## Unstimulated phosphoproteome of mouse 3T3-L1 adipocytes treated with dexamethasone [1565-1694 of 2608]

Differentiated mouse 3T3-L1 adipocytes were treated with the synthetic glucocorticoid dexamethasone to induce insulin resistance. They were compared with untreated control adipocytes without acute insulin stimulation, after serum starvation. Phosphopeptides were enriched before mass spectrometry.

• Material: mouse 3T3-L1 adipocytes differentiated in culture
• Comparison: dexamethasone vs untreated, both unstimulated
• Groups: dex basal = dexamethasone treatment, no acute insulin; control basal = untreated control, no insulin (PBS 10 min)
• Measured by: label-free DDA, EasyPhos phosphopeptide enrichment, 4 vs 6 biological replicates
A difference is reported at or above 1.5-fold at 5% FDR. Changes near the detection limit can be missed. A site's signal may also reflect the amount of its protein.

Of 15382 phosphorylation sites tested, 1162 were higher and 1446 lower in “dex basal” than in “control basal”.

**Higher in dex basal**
• Klc4 S590 – Kinesin light chain 4 [Q9DBS5]: 1.9-fold, 4/4 agree, q=0.002
• Tbc1d4 S598 – TBC1 domain family member 4 [Q8BYJ6]: 1.9-fold, 4/4 agree, q=0.03
• Ahnak S576 – AHNAK nucleoprotein [E9Q616]: 1.9-fold, 4/4 agree, q=0.02
• Zc3h13 S371 – Zinc finger CCCH domain-containing protein 13 [E9Q784]: 1.9-fold, 4/4 agree, q=0.04
• Klf3 S91 – Krueppel-like factor 3 [Q60980]: 1.9-fold, 4/4 agree, q=0.03
• Bcl7b S152 – B-cell CLL/lymphoma 7 protein family member B [Q921K9]: 1.9-fold, 4/4 agree, q=0.01
• Bbx S159 – HMG box transcription factor BBX [Q8VBW5]: 1.9-fold, 3/3 agree, q=0.01
• Slc1a5 S506 – Neutral amino acid transporter B(0) [P51912]: 1.9-fold, 4/4 agree, q=0.01
• Cep164 S405 – Centrosomal protein of 164 kDa [Q5DU05]: 1.9-fold, 4/4 agree, q=0.02
• Bnip3l S61 – BCL2/adenovirus E1B 19 kDa protein-interacting protein 3-like [Q9Z2F7]: 1.9-fold, 4/4 agree, q=0.04
• Alkbh5 S372 – RNA demethylase ALKBH5 [Q3TSG4]: 1.9-fold, 4/4 agree, q=0.003
• Psip1 S272 – PC4 and SFRS1-interacting protein [Q99JF8]: 1.9-fold, 4/4 agree, q=0.02
• Mia2 S1112 – Melanoma inhibitory activity protein 2 [Q91ZV0]: 1.9-fold, 3/3 agree, q=0.02
• Bnip3 S88 – BCL2/adenovirus E1B 19 kDa protein-interacting protein 3 [O55003]: 1.9-fold, 4/4 agree, q=0.009
• Bcl2l13 S387 – Bcl-2-like protein 13 [P59017]: 1.9-fold, 4/4 agree, q=0.003
• Arfgap2 S339 – ADP-ribosylation factor GTPase-activating protein 2 [Q99K28]: 1.9-fold, 4/4 agree, q=0.003
• Bola1 S26 – BolA-like protein 1 [Q9D8S9]: 1.9-fold, 4/4 agree, q=0.02
• Esyt2 S682 – Extended synaptotagmin-2 [Q3TZZ7]: 1.9-fold, 4/4 agree, q=0.03
• Srrm2 S700 and/or S702 and/or S704 – Serine/arginine repetitive matrix protein 2 [Q8BTI8]: 1.9-fold, 4/4 agree, q=0.03
• Hirip3 S575 – HIRA-interacting protein 3 [Q8BLH7]: 1.9-fold, 4/4 agree, q=0.01
• Cep162 S160 and/or S163 – Centrosomal protein of 162 kDa [Q6ZQ06]: 1.9-fold, 4/4 agree, q=0.02
• Psip1 S274 – PC4 and SFRS1-interacting protein [Q99JF8]: 1.9-fold, 4/4 agree, q=0.03
• Mpp1 S57 – 55 kDa erythrocyte membrane protein [P70290]: 1.9-fold, 4/4 agree, q=0.01
• Raph1 S192 – Ras association (RalGDS/AF-6) and pleckstrin homology domains 1 [F2Z3U3]: 1.9-fold, 4/4 agree, q=0.04
• Tpr S597 – Nucleoprotein TPR [F6ZDS4]: 1.9-fold, 4/4 agree, q=0.04
• Ahnak T551 – AHNAK nucleoprotein [E9Q616]: 1.9-fold, 4/4 agree, q=0.03
• Etv6 S185 and/or S194 – Transcription factor ETV6 [P97360]: 1.9-fold, 4/4 agree, q=0.004
• Pxn T263 – Paxillin [Q8VI36]: 1.9-fold, 3/3 agree, q=0.03
• Safb2 S655 – Scaffold attachment factor B2 [Q80YR5]: 1.9-fold, 4/4 agree, q=0.03
• Fam53a S119 – Protein FAM53A [E9PV82]: 1.9-fold, 4/4 agree, q=0.01
• Ppa1 S275 – Inorganic pyrophosphatase [Q9D819]: 1.9-fold, 4/4 agree, q=0.007
• Sh3pxd2a S1029 – SH3 and PX domain-containing protein 2A [O89032]: 1.9-fold, 4/4 agree, q=0.05
• Hmgn5 T105 – High mobility group nucleosome-binding domain-containing protein 5 [Q9JL35]: 1.9-fold, 4/4 agree, q=0.03
• Son S2038 and/or T2040 – Protein SON [Q9QX47]: 1.9-fold, 4/4 agree, q=0.01
• Lgalsl S25 – Galectin-related protein [Q8VED9]: 1.9-fold, 4/4 agree, q=0.002
• Etv6 S215 – Transcription factor ETV6 [P97360]: 1.9-fold, 4/4 agree, q=0.007
• Nup98 S653 – Nuclear pore complex protein Nup98-Nup96 [Q6PFD9]: 1.9-fold, 4/4 agree, q=0.003
• Tnks1bp1 S869 – 182 kDa tankyrase-1-binding protein [P58871]: 1.9-fold, 4/4 agree, q=0.003
• Eps15l1 S610 – Epidermal growth factor receptor substrate 15-like 1 [Q60902]: 1.9-fold, 4/4 agree, q=0.003
• Thrap3 S268 – Thyroid hormone receptor-associated protein 3 [Q569Z6]: 1.9-fold, 4/4 agree, q=0.04
• Crtc2 T619 – CREB-regulated transcription coactivator 2 [Q3U182]: 1.9-fold, 3/3 agree, q=0.008
• Vim S325 – Vimentin [P20152]: 1.9-fold, 4/4 agree, q=0.02
• Cetn2 S20 – Centrin-2 [Q9R1K9]: 1.9-fold, 4/4 agree, q=0.02
• Ncor1 T1493 – Nuclear receptor corepressor 1 [Q60974]: 1.9-fold, 4/4 agree, q=0.02
• Mia2 S1178 – Melanoma inhibitory activity protein 2 [Q91ZV0]: 1.8-fold, 4/4 agree, q=0.009
• Ahnak S3088 – AHNAK nucleoprotein [E9Q616]: 1.8-fold, 4/4 agree, q=0.02
• Tns1 S792 – Tensin-1 [E9Q0S6]: 1.8-fold, 4/4 agree, q=0.005
• Pdzd8 S973 – PDZ domain-containing protein 8 [B9EJ80]: 1.8-fold, 4/4 agree, q=0.02
• Acin1 S710 – Apoptotic chromatin condensation inducer in the nucleus [Q9JIX8]: 1.8-fold, 4/4 agree, q=0.01
• Ubxn7 S373 – UBX domain-containing protein 7 [Q6P5G6]: 1.8-fold, 4/4 agree, q=0.003
• Cavin1 S48 – Caveolae-associated protein 1 [O54724]: 1.8-fold, 4/4 agree, q=0.02
• Lnpk S411 – Endoplasmic reticulum junction formation protein lunapark [Q7TQ95]: 1.8-fold, 4/4 agree, q=0.03
• Sash1 S805 – SAM and SH3 domain-containing protein 1 [P59808]: 1.8-fold, 4/4 agree, q=0.009
• Golgb1 S1794 – Golgin B1 [E9PVZ8]: 1.8-fold, 4/4 agree, q=0.05
• Cdc42ep1 S121 – Cdc42 effector protein 1 [Q91W92]: 1.8-fold, 4/4 agree, q=0.04
• Etv6 S205 – Transcription factor ETV6 [P97360]: 1.8-fold, 4/4 agree, q=0.005
• Rad23a S123 – UV excision repair protein RAD23 homolog A [P54726]: 1.8-fold, 4/4 agree, q=0.001
• Tacc2 S419 – Transforming acidic coiled-coil-containing protein 2 [Q9JJG0]: 1.8-fold, 4/4 agree, q=0.007
• Sash1 S83 – SAM and SH3 domain-containing protein 1 [P59808]: 1.8-fold, 4/4 agree, q=0.01
• Tcp11l2 S16 – T-complex protein 11-like protein 2 [Q8K1H7]: 1.8-fold, 4/4 agree, q=0.02
• Nolc1 S626 – Nucleolar and coiled-body phosphoprotein 1 [E9Q5C9]: 1.8-fold, 4/4 agree, q=0.02
• Phb1 S151 – Prohibitin 1 [P67778]: 1.8-fold, 3/3 agree, q=0.04
• Baiap2 S326 – BAR/IMD domain-containing adapter protein 2 [Q8BKX1]: 1.8-fold, 4/4 agree, q=0.009
• Wapl S226 – Wings apart-like protein homolog [Q65Z40]: 1.8-fold, 4/4 agree, q=0.003
• Dnttip2 S512 – Deoxynucleotidyltransferase terminal-interacting protein 2 [Q8R2M2]: 1.8-fold, 4/4 agree, q=0.02

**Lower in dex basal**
• Map1a T1162 – Microtubule-associated protein 1A [Q9QYR6]: 2.2-fold, 4/4 agree, q=0.006
• Tfg S198 – TFG protein [Q9Z1A1]: 2.2-fold, 4/4 agree, q=0.002
• Palm S116 – Paralemmin-1 [Q9Z0P4]: 2.2-fold, 4/4 agree, q=0.008
• Ubr4 S178 – E3 ubiquitin-protein ligase UBR4 [A2AN08]: 2.1-fold, 3/3 agree, q=0.02
• Magi1 S1341 – Membrane-associated guanylate kinase, WW and PDZ domain-containing protein 1 [Q6RHR9]: 2.1-fold, 4/4 agree, q=0.004
• Fn1 S2475 – Fibronectin [P11276]: 2.1-fold, 4/4 agree, q=0.02
• Osbpl8 S342 – Oxysterol-binding protein-related protein 8 [B9EJ86]: 2.1-fold, 4/4 agree, q=0.006
• Arf4 S147 – ADP-ribosylation factor 4 [P61750]: 2.1-fold, 4/4 agree, q=0.03
• Prag1 S131 – Inactive tyrosine-protein kinase PRAG1 [Q571I4]: 2.1-fold, 3/3 agree, q=0.01
• Mideas S692 – Mitotic deacetylase associated SANT domain protein [E9Q2I4]: 2.1-fold, 4/4 agree, q=0.04
• Anapc1 S1347 – Anaphase-promoting complex subunit 1 [P53995]: 2.1-fold, 4/4 agree, q=0.004
• Rb1 S31 – Retinoblastoma-associated protein [P13405]: 2.1-fold, 4/4 agree, q=0.03
• Ttc3 S1060 – E3 ubiquitin-protein ligase TTC3 [O88196]: 2.1-fold, 3/3 agree, q=0.004
• Peak1 T834 – Inactive tyrosine-protein kinase PEAK1 [Q69Z38]: 2.1-fold, 4/4 agree, q=0.05
• Radil S235 – Ras-associating and dilute domain-containing protein [Q69Z89]: 2.1-fold, 4/4 agree, q=0.004
• Myo9a S1259 – Unconventional myosin-IXa [Q8C170]: 2.1-fold, 3/3 agree, q=0.03
• Rab11fip5 S296 – Rab11 family-interacting protein 5 [Q8R361]: 2.1-fold, 4/4 agree, q=0.003
• Gys1 S653 – Glycogen [starch] synthase, muscle [Q9Z1E4]: 2.1-fold, 4/4 agree, q=0.004
• Znf622 S368 – Cytoplasmic 60S subunit biogenesis factor ZNF622 [Q91VY9]: 2.1-fold, 2/2 agree, q=0.03
• Asap1 S858 – Arf-GAP with SH3 domain, ANK repeat and PH domain-containing protein 1 [Q9QWY8]: 2.1-fold, 4/4 agree, q=0.006
• Plpp6 S67 – Polyisoprenoid diphosphate/phosphate phosphohydrolase PLPP6 [Q9D4F2]: 2.1-fold, 4/4 agree, q=0.02
• Dclk1 S337 – Serine/threonine-protein kinase DCLK1 [Q9JLM8]: 2.1-fold, 4/4 agree, q=0.02
• Map4k4 S824 – Mitogen-activated protein kinase kinase kinase kinase 4 [P97820]: 2.1-fold, 3/3 agree, q=0.03
• Myo9b S1371 – Unconventional myosin-IXb [Q9QY06]: 2.1-fold, 4/4 agree, q=0.01
• Spast S243 – Spastin [Q9QYY8]: 2.1-fold, 4/4 agree, q=0.009
• Irx1 S208 – Iroquois-class homeodomain protein IRX-1 [P81068]: 2.1-fold, 3/3 agree, q=0.03
• Akap13 S1895 – A-kinase anchor protein 13 [E9Q394]: 2.1-fold, 4/4 agree, q=0.02
• Rfc1 S363 – Replication factor C subunit 1 [P35601]: 2.1-fold, 4/4 agree, q=0.002
• Plin1 S439 – Perilipin-1 [Q8CGN5]: 2.1-fold, 4/4 agree, q=0.001
• Ap3d1 S784 – AP-3 complex subunit delta-1 [O54774]: 2.1-fold, 4/4 agree, q=0.004
• Tbc1d9b S997 – TBC1 domain family member 9B [Q5SVR0]: 2.1-fold, 2/2 agree, q=0.009
• Elmo2 S535 – Engulfment and cell motility protein 2 [Q8BHL5]: 2.1-fold, 3/3 agree, q=0.04
• Pde3b S474 – cGMP-inhibited 3',5'-cyclic phosphodiesterase 3B [Q61409]: 2.1-fold, 2/2 agree, q=0.03
• Stx12 S218 – Syntaxin-12 [Q9ER00]: 2.1-fold, 4/4 agree, q=0.01
• Pfkfb3 S490 – 6-phosphofructo-2-kinase/fructose-2, 6-biphosphatase 3 splice variant 2 [A7UAK5]: 2.1-fold, 4/4 agree, q=0.007
• Pabir2 S119 – PABIR family member 2 [Q6NZE7]: 2.1-fold, 4/4 agree, q=0.02
• Tns3 S752 – Tensin-3 [Q5SSZ5]: 2.1-fold, 4/4 agree, q=0.01
• Map4k3 S422 – Mitogen-activated protein kinase kinase kinase kinase 3 [Q99JP0]: 2.1-fold, 3/3 agree, q=0.01
• Irs1 T441 – Insulin receptor substrate 1 [P35569]: 2.1-fold, 4/4 agree, q=0.03
• Adgra2 S1104 – Adhesion G protein-coupled receptor A2 [Q91ZV8]: 2.1-fold, 2/2 agree, q=0.03
• Dvl2 S618 – Segment polarity protein dishevelled homolog DVL-2 [Q60838]: 2.1-fold, 3/3 agree, q=0.005
• Palm S108 – Paralemmin-1 [Q9Z0P4]: 2.1-fold, 3/3 agree, q=0.02
• Tmem94 S221 and/or S225 – Transmembrane protein 94 [Q7TSH8]: 2.1-fold, 4/4 agree, q=0.01
• Sos1 S1078 and/or S1082 – Son of sevenless homolog 1 [Q62245]: 2.1-fold, 4/4 agree, q=0.002
• Myo9b S1245 – Unconventional myosin-IXb [Q9QY06]: 2.1-fold, 4/4 agree, q=0.02
• Pex1 S1212 – Peroxisomal ATPase PEX1 [Q5BL07]: 2.1-fold, 4/4 agree, q=0.003
• Crybg3 S158 – Beta/gamma crystallin domain-containing protein 3 [Q80W49]: 2.1-fold, 4/4 agree, q=0.04
• Cdc23 S588 – Cell division cycle protein 23 homolog [Q8BGZ4]: 2.1-fold, 4/4 agree, q=0.04
• Crybg3 S152 – Beta/gamma crystallin domain-containing protein 3 [Q80W49]: 2.1-fold, 3/3 agree, q=0.02
• Mink1 S746 – Misshapen-like kinase 1 [Q9JM52]: 2.1-fold, 4/4 agree, q=0.01
• Cmtr1 S52 – Cap-specific mRNA (nucleoside-2'-O-)-methyltransferase 1 [Q9DBC3]: 2.1-fold, 4/4 agree, q=0.01
• Sntb2 S90 – Beta-2-syntrophin [Q61235]: 2.1-fold, 4/4 agree, q=0.0008
• Fbxo42 S429 – F-box only protein 42 [Q6PDJ6]: 2.1-fold, 3/3 agree, q=0.008
• Pdzrn3 S775 – E3 ubiquitin-protein ligase PDZRN3 [Q69ZS0]: 2.1-fold, 3/3 agree, q=0.009
• Mcoln1 S547 – Mucolipin-1 [Q99J21]: 2.1-fold, 4/4 agree, q=0.02
• Chd4 S1528 – Chromodomain-helicase-DNA-binding protein 4 [Q6PDQ2]: 2.1-fold, 4/4 agree, q=0.003
• Abcf1 S103 – ATP-binding cassette sub-family F member 1 [Q6P542]: 2.1-fold, 4/4 agree, q=0.04
• Wbp1l S177 – WW domain binding protein 1-like [Q8BGW2]: 2.1-fold, 3/3 agree, q=0.02
• Wbp1l T173 – WW domain binding protein 1-like [Q8BGW2]: 2.1-fold, 3/3 agree, q=0.03
• Palld S1141 and/or S1143 and/or S1146 – Palladin [Q9ET54]: 2.1-fold, 4/4 agree, q=0.02
• Usp9x S1600 – Ubiquitin carboxyl-terminal hydrolase 9X [P70398]: 2.1-fold, 4/4 agree, q=0.002
• Prkaa1 T488 – 5'-AMP-activated protein kinase catalytic subunit alpha-1 [Q5EG47]: 2.1-fold, 4/4 agree, q=0.04
• Pcyt1a S315 – Choline-phosphate cytidylyltransferase A [P49586]: 2.1-fold, 4/4 agree, q=0.002
• Fyn S21 – Tyrosine-protein kinase Fyn [P39688]: 2.1-fold, 3/3 agree, q=0.02
• Nfib S265 – Nuclear factor 1 B-type [P97863]: 2.1-fold, 4/4 agree, q=0.01